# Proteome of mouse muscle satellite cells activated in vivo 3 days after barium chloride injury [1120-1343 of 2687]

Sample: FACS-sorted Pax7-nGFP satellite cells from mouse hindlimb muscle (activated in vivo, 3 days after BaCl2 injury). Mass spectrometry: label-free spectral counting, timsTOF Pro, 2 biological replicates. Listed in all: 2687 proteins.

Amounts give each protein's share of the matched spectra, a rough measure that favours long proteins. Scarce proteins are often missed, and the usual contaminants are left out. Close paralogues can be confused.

rank	gene	description	abundance (%)
1120	Ap1g1	AP-1 complex subunit gamma-1	0.023
1121	Fkbp10	Peptidyl-prolyl cis-trans isomerase FKBP10	0.023
1122	Dnajc11	DnaJ homolog subfamily C member 11	0.023
1123	Cyrib	CYFIP-related Rac1 interactor B	0.023
1124	Prrc2c	Protein PRRC2C	0.023
1125	Ythdf2	YTH domain-containing family protein 2	0.023
1126	Mrpl15	Large ribosomal subunit protein uL15m	0.023
1127	Nup37	Nucleoporin Nup37	0.023
1128	Ube2n	Ubiquitin-conjugating enzyme E2 N	0.023
1129	Las1l	Ribosomal biogenesis protein LAS1L	0.023
1130	Hadhb	Trifunctional enzyme subunit beta, mitochondrial	0.023
1131	Hnrnph2	Heterogeneous nuclear ribonucleoprotein H2	0.023
1132	Purb	Transcriptional regulator protein Pur-beta	0.023
1133	Erp44	Endoplasmic reticulum resident protein 44	0.023
1134	Psmb4	Proteasome subunit beta type-4	0.023
1135	Eed	Polycomb protein EED	0.023
1136	Sucla2	Succinate--CoA ligase [ADP-forming] subunit beta, mitochondrial	0.023
1137	Suclg2	Succinate--CoA ligase [GDP-forming] subunit beta, mitochondrial	0.023
1138	Pola1	DNA polymerase alpha catalytic subunit	0.023
1139	Fkbp1a	Peptidyl-prolyl cis-trans isomerase FKBP1A	0.023
1140	Paf1	RNA polymerase II-associated factor 1 homolog	0.023
1141	Idh1	Isocitrate dehydrogenase [NADP] cytoplasmic	0.023
1142	Mrpl4	Large ribosomal subunit protein uL4m	0.023
1143	Ndufa8	NADH dehydrogenase [ubiquinone] 1 alpha subcomplex subunit 8	0.023
1144	Nup62	Nuclear pore glycoprotein p62	0.023
1145	Bud31	Protein BUD31 homolog	0.023
1146	Ddx47	Probable ATP-dependent RNA helicase DDX47	0.023
1147	Mtpn	Myotrophin	0.023
1148	Kif15	Kinesin-like protein KIF15	0.023
1149	Dhx29	ATP-dependent RNA helicase DHX29	0.023
1150	Heatr3	HEAT repeat-containing protein 3	0.022
1151	Nutf2	Nuclear transport factor 2	0.022
1152	Basp1	Brain acid soluble protein 1	0.022
1153	Kif2a	Kinesin-like protein KIF2A	0.022
1154	Maoa	Amine oxidase [flavin-containing] A	0.022
1155	Gsr	Glutathione reductase, mitochondrial	0.022
1156	Cstf1	Cleavage stimulation factor subunit 1	0.022
1157	Anxa7	Annexin A7	0.022
1158	Rfc1	Replication factor C subunit 1	0.022
1159	Man2a1	Alpha-mannosidase 2	0.022
1160	Atp5mg	ATP synthase F(0) complex subunit g, mitochondrial	0.022
1161	Thbs1	Thrombospondin-1	0.022
1162	Fam98b	Protein FAM98B	0.022
1163	Itih1	Inter-alpha-trypsin inhibitor heavy chain H1	0.022
1164	Gtf2i	General transcription factor II-I	0.022
1165	Luc7l3	Luc7-like protein 3	0.022
1166	Elac2	Zinc phosphodiesterase ELAC protein 2	0.022
1167	Acadm	Medium-chain specific acyl-CoA dehydrogenase, mitochondrial	0.022
1168	Pbdc1	Protein PBDC1	0.022
1169	Hsd17b4	Peroxisomal multifunctional enzyme type 2	0.022
1170	Nup88	Nuclear pore complex protein Nup88	0.022
1171	Rpl34	Large ribosomal subunit protein eL34	0.022
1172	Egfr	Epidermal growth factor receptor	0.022
1173	Atp1b1	Sodium/potassium-transporting ATPase subunit beta-1	0.022
1174	Sec61a1	Protein transport protein Sec61 subunit alpha isoform 1	0.022
1175	Rrp9	U3 small nucleolar RNA-interacting protein 2	0.022
1176	Srrm1	Serine/arginine repetitive matrix protein 1	0.022
1177	Rpf2	Ribosome production factor 2 homolog	0.022
1178	Tmod3	Tropomodulin-3	0.022
1179	Erp29	Endoplasmic reticulum resident protein 29	0.022
1180	Trip13	Pachytene checkpoint protein 2 homolog	0.022
1181	Acp1	Low molecular weight phosphotyrosine protein phosphatase	0.022
1182	Sec23ip	SEC23-interacting protein	0.022
1183	Nop9	Nucleolar protein 9	0.022
1184	Mkln1	Muskelin	0.022
1185	Mrpl39	Large ribosomal subunit protein mL39	0.022
1186	Mrpl12	Large ribosomal subunit protein bL12m	0.022
1187	Csnk2a2	Casein kinase II subunit alpha'	0.022
1188	Nup188	Nucleoporin NUP188	0.022
1189	Tacc3	Transforming acidic coiled-coil-containing protein 3	0.022
1190	Zc3hav1	Zinc finger CCCH-type antiviral protein 1	0.022
1191	Grb10	Growth factor receptor-bound protein 10	0.022
1192	Naa25	N-alpha-acetyltransferase 25, NatB auxiliary subunit	0.022
1193	Taldo1	Transaldolase	0.022
1194	Ncln	BOS complex subunit NCLN	0.022
1195	Chordc1	Cysteine and histidine-rich domain-containing protein 1	0.022
1196	Tomm40	Mitochondrial import receptor subunit TOM40 homolog	0.022
1197	Lsm2	U6 snRNA-associated Sm-like protein LSm2	0.022
1198	Ddah2	Putative hydrolase DDAH2	0.022
1199	Ugdh	UDP-glucose 6-dehydrogenase	0.022
1200	Lrrc40	Leucine-rich repeat-containing protein 40	0.022
1201	Ago2	Protein argonaute-2	0.022
1202	Mthfd2	Bifunctional methylenetetrahydrofolate dehydrogenase/cyclohydrolase, mitochondrial	0.022
1203	Sympk	Symplekin	0.022
1204	Atp5pf	ATP synthase peripheral stalk subunit F6, mitochondrial	0.022
1205	Ppp2r1b	Serine/threonine-protein phosphatase 2A 65 kDa regulatory subunit A beta isoform	0.022
1206	Pzp	Pregnancy zone protein	0.022
1207	Ubqln1	Ubiquilin-1	0.022
1208	Arl6ip5	PRA1 family protein 3	0.021
1209	Prdx2	Peroxiredoxin-2	0.021
1210	Aprt	Adenine phosphoribosyltransferase	0.021
1211	Txndc12	Thioredoxin domain-containing protein 12	0.021
1212	Pitpna	Phosphatidylinositol transfer protein alpha isoform	0.021
1213	Rad50	DNA repair protein RAD50	0.021
1214	Itpa	Inosine triphosphate pyrophosphatase	0.021
1215	Spcs2	Signal peptidase complex subunit 2	0.021
1216	Ppp5c	Serine/threonine-protein phosphatase 5	0.021
1217	Ppp1r7	Protein phosphatase 1 regulatory subunit 7	0.021
1218	Vps26a	Vacuolar protein sorting-associated protein 26A	0.021
1219	Tsn	Translin	0.021
1220	Nol10	Nucleolar protein 10	0.021
1221	Exosc1	Exosome complex component CSL4	0.021
1222	Eif2b5	Translation initiation factor eIF2B subunit epsilon	0.021
1223	Atxn10	Ataxin-10	0.021
1224	Rap1a	Ras-related protein Rap-1A	0.021
1225	Cox5b	Cytochrome c oxidase subunit 5B, mitochondrial	0.021
1226	Emc8	ER membrane protein complex subunit 8	0.021
1227	Esf1	ESF1 homolog	0.021
1228	Poldip3	Polymerase delta-interacting protein 3	0.021
1229	Acsl4	Long-chain-fatty-acid--CoA ligase 4	0.021
1230	Snrpb/Snrpn	Small nuclear ribonucleoprotein-associated protein B	0.021
1231	Kank2	KN motif and ankyrin repeat domain-containing protein 2	0.021
1232	Ppic	Peptidyl-prolyl cis-trans isomerase C	0.021
1233	Nampt	Nicotinamide phosphoribosyltransferase	0.021
1234	Mphosph10	U3 small nucleolar ribonucleoprotein protein MPP10	0.021
1235	Prkar1a	cAMP-dependent protein kinase type I-alpha regulatory subunit	0.021
1236	Glg1	Golgi apparatus protein 1	0.021
1237	Rnmt	mRNA cap guanine-N(7) methyltransferase	0.021
1238	Map4k4	Mitogen-activated protein kinase kinase kinase kinase 4	0.021
1239	Psmd14	26S proteasome non-ATPase regulatory subunit 14	0.021
1240	Msi2	RNA-binding protein Musashi homolog 2	0.021
1241	Snx2	Sorting nexin-2	0.021
1242	Psmg1	Proteasome assembly chaperone 1	0.021
1243	Cav1	Caveolin-1	0.021
1244	Srpra	Signal recognition particle receptor subunit alpha	0.021
1245	Seh1l	Nucleoporin SEH1	0.021
1246	Tecr	Very-long-chain enoyl-CoA reductase	0.021
1247	Grwd1	Glutamate-rich WD repeat-containing protein 1	0.021
1248	Myo1b	Unconventional myosin-Ib	0.021
1249	Cavin4	Caveolae-associated protein 4	0.021
1250	Cox6b1	Cytochrome c oxidase subunit 6B1	0.021
1251	Rfc3	Replication factor C subunit 3	0.021
1252	Eif4h	Eukaryotic translation initiation factor 4H	0.021
1253	Sacm1l	Phosphatidylinositol-3-phosphatase SAC1	0.021
1254	Exosc4	Exosome complex component RRP41	0.021
1255	Kif11	Kinesin-like protein KIF11	0.021
1256	Adh5	Alcohol dehydrogenase class-3	0.021
1257	Adk	Adenosine kinase	0.021
1258	Nup85	Nuclear pore complex protein Nup85	0.021
1259	Parvb	Beta-parvin	0.021
1260	Ddx54	ATP-dependent RNA helicase DDX54	0.02
1261	Usp19	Ubiquitin carboxyl-terminal hydrolase 19	0.02
1262	Sun2	SUN domain-containing protein 2	0.02
1263	Gapvd1	GTPase-activating protein and VPS9 domain-containing protein 1	0.02
1264	Magoh/Magohb	Protein mago nashi homolog	0.02
1265	Srp54	Signal recognition particle subunit SRP54	0.02
1266	Cdc42	Cell division control protein 42 homolog	0.02
1267	Cul2	Cullin-2	0.02
1268	Thoc1	THO complex subunit 1	0.02
1269	Fkbp8	Peptidyl-prolyl cis-trans isomerase FKBP8	0.02
1270	Ppp4c	Serine/threonine-protein phosphatase 4 catalytic subunit	0.02
1271	Glyr1	Cytokine-like nuclear factor N-PAC	0.02
1272	Emd	Emerin	0.02
1273	Prdx5	Peroxiredoxin-5, mitochondrial	0.02
1274	Msh2	DNA mismatch repair protein Msh2	0.02
1275	Wdr5	WD repeat-containing protein 5	0.02
1276	Ube2i	SUMO-conjugating enzyme UBC9	0.02
1277	Ptbp3	Polypyrimidine tract-binding protein 3	0.02
1278	Rpa3	Replication protein A 14 kDa subunit	0.02
1279	Rpl35	Large ribosomal subunit protein uL29	0.02
1280	Dcaf8	DDB1- and CUL4-associated factor 8	0.02
1281	Ankfy1	Rabankyrin-5	0.02
1282	Ptpn23	Tyrosine-protein phosphatase non-receptor type 23	0.02
1283	Rbm26	RNA-binding protein 26	0.02
1284	Ssr4	Translocon-associated protein subunit delta	0.02
1285	Vasp	Vasodilator-stimulated phosphoprotein	0.02
1286	Sh3gl1	Endophilin-A2	0.02
1287	Mogs	Mannosyl-oligosaccharide glucosidase	0.019
1288	Noc2l	Nucleolar complex protein 2 homolog	0.019
1289	Vbp1	Prefoldin subunit 3	0.019
1290	Atrx	Transcriptional regulator ATRX	0.019
1291	Cdc23	Cell division cycle protein 23 homolog	0.019
1292	Nrdc	Nardilysin	0.019
1293	Scfd1	Sec1 family domain-containing protein 1	0.019
1294	Trmt2a	tRNA (uracil-5-)-methyltransferase homolog A	0.019
1295	Irf2bpl	Probable E3 ubiquitin-protein ligase IRF2BPL	0.019
1296	Mesd	LRP chaperone MESD	0.019
1297	Papola	Poly(A) polymerase alpha	0.019
1298	Xpot	Exportin-T	0.019
1299	Gtpbp1	GTP-binding protein 1	0.019
1300	Sae1	SUMO-activating enzyme subunit 1	0.019
1301	Rcl1	RNA 3'-terminal phosphate cyclase-like protein	0.019
1302	Plin3	Perilipin-3	0.019
1303	H2az1/H2az2	Histone H2A.Z	0.019
1304	Usp4	Ubiquitin carboxyl-terminal hydrolase 4	0.019
1305	Rpap3	RNA polymerase II-associated protein 3	0.019
1306	Sf3b6	Splicing factor 3B subunit 6	0.019
1307	Csk	Tyrosine-protein kinase CSK	0.019
1308	Impa1	Inositol monophosphatase 1	0.019
1309	Colgalt1	Procollagen galactosyltransferase 1	0.019
1310	Utp6	U3 small nucleolar RNA-associated protein 6 homolog	0.019
1311	Sbno1	Protein strawberry notch homolog 1	0.019
1312	Qrich1	Transcriptional regulator QRICH1	0.019
1313	Fip1l1	Pre-mRNA 3'-end-processing factor FIP1	0.019
1314	Rbm8a	RNA-binding protein 8A	0.019
1315	Cpsf3	Cleavage and polyadenylation specificity factor subunit 3	0.019
1316	Nop16	Nucleolar protein 16	0.019
1317	Dhx30	ATP-dependent RNA helicase DHX30	0.019
1318	Gnb2	Guanine nucleotide-binding protein G(I)/G(S)/G(T) subunit beta-2	0.019
1319	Exosc2	Exosome complex component RRP4	0.019
1320	Lnpep	Leucyl-cystinyl aminopeptidase	0.019
1321	Strn3	Striatin-3	0.019
1322	Ube2v2	Ubiquitin-conjugating enzyme E2 variant 2	0.018
1323	Cast	Calpastatin	0.018
1324	Mrpl19	Large ribosomal subunit protein bL19m	0.018
1325	Tbcb	Tubulin-folding cofactor B	0.018
1326	Tpd52l2	Tumor protein D54	0.018
1327	Tppp3	Tubulin polymerization-promoting protein family member 3	0.018
1328	Cpne1	Copine-1	0.018
1329	Casq1	Calsequestrin-1	0.018
1330	Uqcrfs1	Cytochrome b-c1 complex subunit Rieske, mitochondrial	0.018
1331	Xpnpep1	Xaa-Pro aminopeptidase 1	0.018
1332	Jpt1	Jupiter microtubule associated homolog 1	0.018
1333	Creld2	Protein disulfide isomerase Creld2	0.018
1334	Tmx1	Thioredoxin-related transmembrane protein 1	0.018
1335	Rcn1	Reticulocalbin-1	0.018
1336	Uqcrb	Cytochrome b-c1 complex subunit 7	0.018
1337	Srsf9	Serine/arginine-rich splicing factor 9	0.018
1338	Tmsb4x	Thymosin beta-4	0.018
1339	Rpl36	Large ribosomal subunit protein eL36	0.018
1340	Ppp1cb	Serine/threonine-protein phosphatase PP1-beta catalytic subunit	0.018
1341	Stag2	Cohesin subunit SA-2	0.018
1342	Rbm17	Splicing factor 45	0.018
1343	Letm1	Mitochondrial proton/calcium exchanger protein	0.018